# panB2 3-methyl-2-oxobutanoate hydroxymethyltransferase 2, Pseudomonas aeruginosa [Q9HV70]

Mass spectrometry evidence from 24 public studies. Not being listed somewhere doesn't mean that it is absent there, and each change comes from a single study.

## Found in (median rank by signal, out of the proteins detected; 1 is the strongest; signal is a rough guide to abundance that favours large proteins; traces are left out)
• pellicle biofilm	no. 300 of 1800 (1 study)
• cultured cells	no. 540 of 2700 (16 studies, middle half 430 to 770)
• cultured cells (Pseudomonas aeruginosa with Pseudomonas phage phiKZ)	no. 700 of 3000 (2 studies, 660 to 730)
• intracellular in epithelial cells (Pseudomonas aeruginosa with Homo sapiens)	no. 880 of 4200 (1 study)
• cultured cells (Pseudomonas aeruginosa with Pseudomonas phage WCHPA-P1)	no. 1600 of 3400 (1 study)

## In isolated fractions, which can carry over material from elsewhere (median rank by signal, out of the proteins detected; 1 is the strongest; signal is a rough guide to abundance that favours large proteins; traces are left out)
• cultured cells, soluble fraction	no. 250 of 2200 (1 study)
• cultured cells, membranes	no. 360 of 3600 (1 study)
• cultured cells, extracellular vesicles	no. 250 of 1500 (2 studies, 160 to 330)

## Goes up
• SsoPox W263I lactonase vs inactive SsoPox 5A8 [Pseudomonas aeruginosa PA14 cultures]: 3.5x (n=4)
• nutrient-replete growth vs 48 h nitrogen starvation [Pseudomonas aeruginosa UCBPP-PA14 cells in MOPS minimal medium]: 2.3x (n=4)
• 3 h vs 1 h of growth [Pseudomonas aeruginosa PA14 liquid cultures]: 1.8x (n=4)

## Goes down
• carbenicillin (4 h) vs untreated 4 h control [Pseudomonas aeruginosa clinical isolate LESB58 grown in cation-adjusted Mueller-Hinton broth]: 1.8x (n=4)
• oxaborole-resistant mutant 5 vs wild type [Pseudomonas aeruginosa cultured in LB medium to early stationary phase]: 2.2x (n=4)
• oxaborole-resistant mutant 7 vs wild type [Pseudomonas aeruginosa cultured in LB medium to early stationary phase]: 2x (n=4)
• oxaborole-resistant mutant 10 vs wild type [Pseudomonas aeruginosa cultured in LB medium to early stationary phase]: 1.8x (n=4)
• oxaborole-resistant mutant 11 vs wild type [Pseudomonas aeruginosa cultured in LB medium to early stationary phase]: 2.3x (n=4)